**Homo sapiens FOCAD, Focadhesin (entries 1 to 237 of 475)**

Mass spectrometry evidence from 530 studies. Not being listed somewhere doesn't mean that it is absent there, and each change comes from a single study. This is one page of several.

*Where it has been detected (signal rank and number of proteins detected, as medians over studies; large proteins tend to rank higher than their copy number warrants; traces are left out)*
RCC4 cells: rank 130 of 6300 (1 study)
SK-BR-3 cells: rank 490 of 5600 (1 study)
iPSC-derived midbrain progenitor cells: rank 570 of 6700 (1 study)
BeWo b30 cells: rank 430 of 3400 (1 study)
pluripotent stem cell-derived neurons: rank 540 of 4100 (1 study)
NBL-S cells: rank 540 of 3900 (1 study)
mature monocyte-derived dendritic cells (Homo sapiens with human herpesvirus 1): rank 580 of 3800 (1 study)
MRC-5 cells (Homo sapiens with Simian adenovirus Y25 with Severe acute respiratory syndrome coronavirus 2): rank 910 of 5900 (1 study)
keratinocytes: rank 720 of 3700 (2 studies, 180 to 1300)
MRC-5 cells: rank 920 of 5900 (1 study)
TEX cells: rank 1000 of 6800 (1 study)
dermal lymphatic endothelial cells: rank 850 of 4600 (1 study)
D283 Med cells: rank 1300 of 9600 (1 study)
head and neck squamous cell carcinoma tumor: rank 1300 of 9200 (1 study)
liver sinusoidal endothelial cells: rank 1300 of 6800 (1 study)
tumor pericytes: rank 1200 of 5600 (1 study)
LS1034 cells: rank 1400 of 7900 (1 study)
mesenchymal stem cells: rank 1400 of 6900 (2 studies, 520 to 2300)
A549-hACE2 cells (Homo sapiens with Severe acute respiratory syndrome coronavirus 2): rank 1500 of 6700 (1 study)
A549 cells (Homo sapiens with Influenza B virus): rank 1300 of 5300 (1 study)
A549-hACE2 cells: rank 1500 of 6700 (1 study)
lentoid bodies: rank 1800 of 8700 (1 study)
placenta barrier model: rank 1600 of 7000 (1 study)
cultured adipocytes: rank 1500 of 6000 (1 study)
LNCaP AI cells: rank 1600 of 6700 (1 study)
KGN cells: rank 1300 of 4100 (1 study)
monocyte-derived mature dendritic cells (Homo sapiens with Human alphaherpesvirus 1): rank 1200 of 3900 (1 study)
iPSC-derived neural cells: rank 1900 of 8300 (1 study)
blood: rank 1200 of 3400 (1 study)
vertebra: rank 1600 of 5700 (1 study)
oocytes: rank 950 of 1900 (1 study)
bone marrow mesenchymal stem cells: rank 1600 of 5500 (2 studies, 1000 to 2200)
kidney tubular epithelial cells: rank 2100 of 9200 (1 study)
sperm: rank 1900 of 6800 (2 studies, 1500 to 2200)
A549-ACE2 cells (Homo sapiens with Severe acute respiratory syndrome coronavirus 2): rank 1800 of 6300 (1 study)
hepatic stellate cells: rank 1800 of 6400 (1 study)
GSC456 glioblastoma stem cells: rank 1900 of 7000 (1 study)
VCaP cells: rank 1900 of 7100 (1 study)
endothelial cells: rank 1500 of 4300 (1 study)
SaOS-2 cells: rank 2000 of 7000 (1 study)
bone marrow plasma cells: rank 1800 of 5900 (1 study)
A549 cells (Homo sapiens with Simian adenovirus Y25 with Severe acute respiratory syndrome coronavirus 2): rank 1900 of 6400 (1 study)
U-937 cells: rank 1900 of 6400 (3 studies, 1100 to 2700)
A549-ACE2 cells: rank 1900 of 6300 (1 study)
OCI-Ly1 cells: rank 2200 of 7900 (1 study)
granulosa cells: rank 1600 of 4000 (2 studies, 90 to 3000)
U1 cells (Homo sapiens with Human immunodeficiency virus 1): rank 2000 of 6400 (1 study)
A549 cells (Homo sapiens with Human adenovirus C serotype 5): rank 1900 of 5600 (1 study)
foreskin fibroblasts: rank 2100 of 7200 (1 study)
A-498 cells: rank 2200 of 7400 (1 study)
TIG-3 cells: rank 2100 of 6700 (1 study)
THP-1 macrophages (Homo sapiens with Vaccinia virus): rank 2200 of 7200 (1 study)
pancreatic tumor: rank 2400 of 8200 (2 studies, 2200 to 2500)
HFFF-TERT fibroblasts (Homo sapiens with Human betaherpesvirus 5): rank 2300 of 7800 (1 study)
NCI-H1568 cells: rank 2200 of 7200 (1 study)
brain endothelial cells: rank 2500 of 8500 (1 study)
kidney endothelial cells: rank 2500 of 8500 (1 study)
A673 cells: rank 2100 of 5900 (2 studies, 1900 to 2300)
A549 cells (Homo sapiens with Influenza A virus): rank 2500 of 8600 (3 studies, 1700 to 3600)
143B cells: rank 1800 of 4500 (1 study)
THP-1 macrophages: rank 2000 of 5600 (4 studies, 1600 to 3500)
GP2d cells: rank 2200 of 6200 (1 study)
A549 cells (Homo sapiens with Severe acute respiratory syndrome coronavirus 2): rank 2000 of 5500 (2 studies, 1100 to 2900)
induced neurons: rank 2400 of 7600 (3 studies, 1500 to 3300)
meningioma: rank 1300 of 2100 (1 study)
ML-2 cells: rank 2100 of 5800 (1 study)
low-grade serous ovarian cancer cells: rank 1600 of 3400 (1 study)
blood outgrowth endothelial cells: rank 2500 of 8300 (1 study)
lung endothelial cells: rank 2600 of 8500 (1 study)
pelvis: rank 2100 of 5400 (1 study)
ME-1 cells: rank 2200 of 5800 (1 study)
cervical squamous cell carcinoma cells: rank 2300 of 6300 (1 study)
aortic endothelial cells: rank 2200 of 6100 (2 studies, 1900 to 2600)
prostate tumor orthograft (Homo sapiens with Mus musculus): rank 1500 of 2700 (1 study)
soleus muscle: rank 2200 of 5800 (1 study)
embryonic stem cells: rank 2600 of 8000 (4 studies, 1800 to 3400)
brain microvascular endothelial cells: rank 2000 of 4900 (5 studies, 1700 to 3700)
pleura: rank 2200 of 5500 (1 study)
skull: rank 2100 of 5100 (1 study)
glioblastoma cells: rank 2500 of 7200 (3 studies, 2400 to 4000)
cholangiocytes: rank 2500 of 7500 (1 study)
hTERT RPE-1 cells: rank 2500 of 7100 (3 studies, 2200 to 3500)
bone marrow mesenchymal progenitor cells: rank 1700 of 3500 (1 study)
skeletal muscle myotubes: rank 1700 of 3300 (1 study)
cultured cancer cells: rank 2700 of 8300 (1 study)
dermal microvascular endothelial cells: rank 2400 of 6700 (2 studies, 1000 to 3800)
KG-1 cells: rank 2300 of 6000 (1 study)
blood platelets: rank 1900 of 4100 (1 study)
exocrine pancreas: rank 2300 of 5800 (2 studies, 1900 to 2600)
platelets: rank 1800 of 3500 (3 studies, 1600 to 2700)
cardiac endothelial cells: rank 2800 of 8400 (1 study)
OCI-AML3 cells: rank 2300 of 6000 (1 study)
SD-1 cells: rank 2300 of 5700 (1 study)
KG-1a cells: rank 2300 of 6000 (1 study)
SUM159PT cells: rank 2300 of 5600 (2 studies, 2200 to 2300)
synovial membrane: rank 2500 of 7000 (1 study)
LNCaP cells: rank 2400 of 6100 (6 studies, 2000 to 3500)
NCI-H929 cells: rank 2800 of 8500 (1 study)
HT-1080 cells: rank 2800 of 8200 (3 studies, 1900 to 3000)
mesangial cells: rank 2500 of 6800 (1 study)
pancreas: rank 2400 of 6400 (3 studies, 2200 to 4200)
synovial fibroblasts: rank 2400 of 6000 (1 study)
MM6 cells: rank 2400 of 5900 (1 study)
iPSC-derived neuronal cells: rank 2700 of 7600 (1 study)
LS180 cells: rank 3300 of 11000 (1 study)
osteoblasts: rank 2600 of 7100 (1 study)
endothelial colony forming cells: rank 2900 of 8300 (1 study)
NB4 cells: rank 2200 of 4900 (2 studies, 1800 to 2600)
Ewing sarcoma xenograft tumors (Homo sapiens with Mus musculus): rank 2400 of 5600 (1 study)
EOL-1 cells: rank 2400 of 5900 (1 study)
adrenal gland: rank 2600 of 6900 (2 studies, 2600 to 2700)
meibomian gland carcinoma cells: rank 2000 of 3800 (1 study)
iPSC-derived cardiomyocytes: rank 2600 of 6500 (3 studies, 1500 to 3800)
MDA-MB-468 cells: rank 2900 of 8200 (2 studies, 820 to 5000)
liver endothelial cells: rank 2900 of 8400 (1 study)
exocrine pancreas parenchyma: rank 2500 of 5900 (1 study)
HUVEC: rank 2600 of 6500 (5 studies, 1900 to 3100)
colorectal cancer organoids: rank 2600 of 6300 (2 studies, 1500 to 3600)
Mono-Mac-6 cells: rank 2500 of 6000 (1 study)
limbal epithelial stem cells: rank 2100 of 4100 (1 study)
NB1 cells: rank 3000 of 8300 (2 studies, 2900 to 3000)
bone marrow mesenchymal stromal cells: rank 2500 of 5800 (1 study)
iPSC-derived astrocytes (Homo sapiens with JC polyomavirus): rank 2800 of 7600 (1 study)
H1792 cells: rank 1800 of 2900 (1 study)
ES-2 cells: rank 2300 of 4800 (1 study)
SKM-1 cells: rank 2500 of 6000 (1 study)
organotypic epidermis: rank 2700 of 6700 (1 study)
JJN-3 cells: rank 3000 of 8400 (1 study)
white matter: rank 2700 of 6900 (1 study)
K029A cells: rank 2700 of 6600 (1 study)
iPSC-derived astrocytes: rank 2800 of 6800 (4 studies, 2300 to 3500)
BT-474 cells: rank 2900 of 7700 (2 studies, 1200 to 4700)
medulloblastoma tumor: rank 3100 of 8300 (1 study)
umbilical vein endothelial cells: rank 2600 of 5900 (3 studies, 2100 to 2700)
OCI-AML5 cells: rank 2600 of 5900 (1 study)
N/TERT keratinocytes: rank 2300 of 4700 (1 study)
pericytes: rank 2700 of 6500 (1 study)
colon organoids: rank 2500 of 5400 (2 studies, 1200 to 3800)
skin fibroblasts: rank 2200 of 4300 (4 studies, 2000 to 2900)
THP-1 cells (Homo sapiens with Semliki Forest virus): rank 2400 of 4900 (1 study)
breast tumor: rank 2800 of 6700 (1 study)
MDA-MB-231-LM2 cells: rank 2600 of 5600 (1 study)
giant cell tumor of bone cells: rank 2900 of 7000 (1 study)
brain organoids (Homo sapiens with Oropouche virus): rank 2500 of 5200 (1 study)
Ramos cells: rank 2800 of 6600 (3 studies, 2600 to 2900)
MOLT-4 cells: rank 2700 of 6100 (1 study)
embryoid bodies: rank 3000 of 7200 (1 study)
UM-UC-3 cells: rank 2500 of 5200 (1 study)
GAMG cells: rank 2900 of 7000 (2 studies, 2900 to 3000)
PC-3 cells: rank 2800 of 6400 (9 studies, middle half 2500 to 3100)
NIH:OVCAR-3 cells: rank 2500 of 4900 (1 study)
A549 cells: rank 2900 of 6900 (21 studies, middle half 2300 to 3500)
bone marrow stromal stem cells: rank 2200 of 3700 (1 study)
neural stem cells: rank 3300 of 8400 (2 studies, 2300 to 4300)
PL-21 cells: rank 2700 of 5700 (1 study)
SIG-M5 cells: rank 2700 of 5800 (1 study)
Huh7 cells (Homo sapiens with MERS coronavirus): rank 3000 of 6900 (1 study)
iPSC-derived myoblasts: rank 2700 of 5700 (1 study)
SW1463 cells: rank 3300 of 8600 (1 study)
pericytes (Homo sapiens with Human immunodeficiency virus 1 with Severe acute respiratory syndrome coronavirus 2): rank 2900 of 6500 (1 study)
KM12L4a cells: rank 2700 of 5600 (1 study)
OVCAR-3 cells: rank 3400 of 8700 (2 studies, 2900 to 3800)
SW620 cells: rank 3000 of 6800 (3 studies, 2100 to 3700)
RPE1 cells: rank 2600 of 5100 (2 studies, 2200 to 3000)
AML cells: rank 2800 of 5700 (3 studies, 2400 to 3000)
MM.1S cells: rank 3100 of 7000 (3 studies, 2000 to 4800)
THP-1 cells: rank 2800 of 6000 (9 studies, middle half 2400 to 3800)
gingival fibroblasts (Homo sapiens with Human alphaherpesvirus 1): rank 2600 of 5200 (1 study)
Ishikawa cells: rank 3000 of 6800 (1 study)
Flp-In T-REx 293 cells: rank 3400 of 8300 (1 study)
pericytes (Homo sapiens with Severe acute respiratory syndrome coronavirus 2): rank 3000 of 6500 (1 study)
HEK293T cells: rank 3100 of 7000 (22 studies, middle half 2600 to 3700)
skeletal muscle: rank 2500 of 4700 (3 studies, 340 to 2900)
KM12 cells: rank 3000 of 6700 (1 study)
peripheral blood leukemia cells: rank 2800 of 5600 (3 studies, 2600 to 3100)
ARPE-19 cells: rank 3000 of 6600 (2 studies)
Panc 10.05 cells: rank 2800 of 5500 (1 study)
Jurkat cells: rank 3100 of 6800 (11 studies, middle half 2600 to 3800)
OE33 cells: rank 2800 of 5500 (1 study)
T cells: rank 2700 of 5100 (3 studies, 2700 to 3300)
T2 cells: rank 2600 of 4700 (1 study)
BT-20 cells: rank 3400 of 8100 (1 study)
peripheral blood AML blasts: rank 2800 of 5500 (1 study)
DLD-1 cells: rank 3100 of 6600 (5 studies, 890 to 4700)
Caco-2 cells: rank 3100 of 6800 (3 studies, 890 to 5100)
A2780 cells: rank 3300 of 7300 (3 studies, 3100 to 3600)
PLB-985 cells: rank 2900 of 5900 (1 study)
MV4-11 cells: rank 3200 of 7000 (4 studies, 2400 to 3400)
Ewing sarcoma cells: rank 3300 of 7300 (1 study)
A375 cells: rank 3000 of 6000 (9 studies, middle half 2400 to 3800)
coronary artery smooth muscle cells: rank 2400 of 3800 (1 study)
OECM-1 cells: rank 3100 of 6700 (1 study)
iPSC-derived endothelial cells: rank 3200 of 6700 (1 study)
heart left ventricle: rank 3200 of 6800 (2 studies, 3000 to 3300)
MEG-01 cells: rank 3300 of 7400 (1 study)
ovarian clear cell carcinoma cells: rank 3000 of 6100 (1 study)
renal proximal tubular epithelial cells (Homo sapiens with BK polyomavirus): rank 3400 of 7500 (1 study)
HCT116 cells: rank 3100 of 6300 (21 studies, middle half 2700 to 3600)
HFFF-TERT fibroblasts: rank 3200 of 6900 (2 studies, 3100 to 3300)
osteosarcoma cells: rank 3300 of 7100 (1 study)
iPS cells: rank 3300 of 7100 (2 studies, 2600 to 3900)
enteroids: rank 3100 of 6300 (1 study)
OV81.2 cells: rank 3300 of 7200 (1 study)
cardiac organoids: rank 2800 of 5000 (2 studies, 1900 to 3600)
renal proximal tubular epithelial cells: rank 3400 of 7500 (1 study)
iPSC-derived microglia: rank 3200 of 6700 (2 studies, 2500 to 3900)
HFF-1 cells: rank 2900 of 5400 (3 studies, 2500 to 3700)
H1299 cells: rank 3400 of 7500 (2 studies, 3300 to 3600)
OCI-AML2 cells: rank 2900 of 5200 (2 studies, 2800 to 3000)
BJ-5ta cells: rank 3200 of 6400 (1 study)
iPSC-derived cardiac cells: rank 3300 of 6800 (1 study)
HFFF-TERT fibroblasts (Homo sapiens with Vaccinia virus): rank 3300 of 6900 (2 studies, 3200 to 3400)
MAST109 cells: rank 3700 of 8700 (1 study)
LP-1 cells: rank 3600 of 8100 (1 study)
EA.hy926 cells: rank 3600 of 7900 (2 studies, 3400 to 3800)
HepG2 cells: rank 3500 of 7800 (12 studies, middle half 3500 to 3700)
Mast97 cells: rank 3800 of 8700 (1 study)
OPM-2 cells: rank 3600 of 8100 (1 study)
induced pluripotent stem cells: rank 3600 of 7700 (12 studies, middle half 3100 to 4300)
germinal vesicle oocytes: rank 3100 of 6000 (1 study)
DU145 cells: rank 3200 of 6200 (2 studies, 3100 to 3300)
BT-549 cells: rank 3500 of 7200 (2 studies, 2700 to 4300)
SNU-423 cells: rank 3300 of 6600 (1 study)
MOLM-13 cells: rank 3500 of 7600 (2 studies, 3500 to 3600)
lymphoma cell lines: rank 3900 of 9100 (1 study)
melanoma: rank 3500 of 7400 (2 studies)
urothelial cells (Homo sapiens with BK polyomavirus): rank 3500 of 7500 (1 study)
T24 cells: rank 3600 of 7700 (2 studies, 3400 to 3800)
RKO cells: rank 3500 of 7100 (4 studies, 3200 to 4600)
stem cell-derived cerebral organoids: rank 3100 of 5600 (1 study)
HT-29 cells: rank 3800 of 8300 (4 studies, 2700 to 4700)
dermal fibroblasts: rank 3200 of 5900 (5 studies, 1700 to 3900)
prostate cancer cells: rank 4100 of 9600 (1 study)
OVCAR-8 cells: rank 3300 of 6300 (2 studies, 3200 to 3400)
urothelial cells: rank 3600 of 7500 (1 study)
nasal mucosa: rank 2600 of 4000 (1 study)
U251 cells: rank 3400 of 6600 (2 studies, 2300 to 4500)